== Nrbp1 Nuclear receptor-binding protein in Rattus norvegicus [Q3SWT7] ==

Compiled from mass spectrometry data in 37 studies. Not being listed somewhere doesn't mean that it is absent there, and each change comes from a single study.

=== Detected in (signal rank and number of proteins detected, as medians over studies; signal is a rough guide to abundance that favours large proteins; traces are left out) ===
- INS-1E cells [no. 1800 of 10000 (1 study)]
- RCS cells [no. 1500 of 3400 (1 study)]
- cortical neurons [no. 1900 of 4700 (1 study)]
- thymus [no. 1700 of 3800 (1 study)]
- astrocytes [no. 1700 of 3700 (1 study)]
- testis [no. 1900 of 4400 (2 studies, 1700 to 2100)]
- right atrium [no. 2200 of 5700 (1 study)]
- left atrium [no. 2300 of 5600 (1 study)]
- left ventricle [no. 2300 of 5400 (1 study)]
- liver [no. 2000 of 4100 (3 studies, 1800 to 4000)]
- right ventricle [no. 2300 of 5300 (1 study)]
- brain [no. 2500 of 6100 (2 studies, 1900 to 3100)]
- lung [no. 2900 of 7600 (2 studies, 2300 to 3500)]
- Sertoli cells [no. 2200 of 4400 (1 study)]
- prostate [no. 2100 of 3900 (1 study)]
- cardiac fibroblasts [no. 1800 of 2800 (1 study)]
- primitive heart tube [no. 3000 of 7100 (1 study)]
- skeletal muscle [no. 2100 of 3400 (1 study)]
- cardiomyocytes [no. 2300 of 4000 (3 studies, 1300 to 2800)]
- neurointermediate lobe of pituitary [no. 3000 of 7000 (1 study)]
- kidney [no. 3100 of 7300 (3 studies, 2500 to 4300)]
- PC12 cells [no. 2400 of 3700 (2 studies, 2200 to 2600)]
- heart primordium [no. 3500 of 7200 (1 study)]
- cultured neuronal cells [no. 3400 of 6300 (1 study)]
- hippocampus [no. 3100 of 5200 (6 studies, 2100 to 3900)]
- frontal cortex [no. 3500 of 6700 (1 study)]
- medial amygdala [no. 2900 of 4500 (1 study)]
- heart [no. 3300 of 5400 (2 studies, 2900 to 3600)]
- NR8383 cells [no. 3600 of 6000 (1 study)]
- kidney tubules [no. 4100 of 5900 (1 study)]
- bone marrow mesenchymal stromal cells [no. 4700 of 7300 (1 study)]

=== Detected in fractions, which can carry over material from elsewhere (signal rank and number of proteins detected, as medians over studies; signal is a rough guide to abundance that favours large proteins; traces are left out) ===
- INS-1E cells, cytoplasm [no. 910 of 6800 (1 study)]

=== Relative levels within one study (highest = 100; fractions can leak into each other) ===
- fractions of INS-1E cells: cytoplasm 100, whole 32, nucleus 2, membranes 1

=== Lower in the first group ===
- angiotumoroids of primary rat breast tumor cells co-cultured with adipose-derived microvascular fragments in low-attachment culture vs spheroids of primary rat breast tumor cells grown in low-attachment culture; angiotumoroid (tumor cells plus microvascular fragments) vs tumor cell spheroid: 1.6-fold (n=4)

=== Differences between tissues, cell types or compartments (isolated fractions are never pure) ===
- Rattus norvegicus; cardiac fibroblasts vs cardiomyocytes: 2.1-fold lower (n=3)
- Rattus norvegicus INS-1E cells; cytoplasm vs total lysate: 2.2-fold higher (n=3)
- Rattus norvegicus INS-1E cells; membrane fraction vs total lysate: 27-fold lower (n=3)
- Rattus norvegicus INS-1E cells; nucleus vs total lysate: 13-fold lower (n=3)
- Rattus norvegicus; testis vs kidney: 1.8-fold higher (n=4)